== Plasmodium falciparum AAA family ATPase, putative (PF3D7_0407900) ==

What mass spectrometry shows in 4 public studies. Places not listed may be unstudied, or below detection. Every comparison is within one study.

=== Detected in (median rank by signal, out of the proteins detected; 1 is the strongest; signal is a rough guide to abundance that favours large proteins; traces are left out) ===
gametocytes; no. 440 of 4700 (1 study)
cultured cells; no. 2300 of 3900 (2 studies, 2200 to 2300)
asexual blood stage (Plasmodium falciparum with Homo sapiens); no. 3100 of 5900 (1 study)

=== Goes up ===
Plasmodium falciparum gametocytes in cultured human red blood cells; GD1 knockout vs wild type, day 5: 1.5-fold (n=5)

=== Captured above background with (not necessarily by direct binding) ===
anti-FLAG pull-downs from stage V gametocytes of Plasmodium falciparum NF54/iGP2; Pfs230-FLAG pull-down vs wild-type (untagged) pull-down: 3.8-fold (n=3)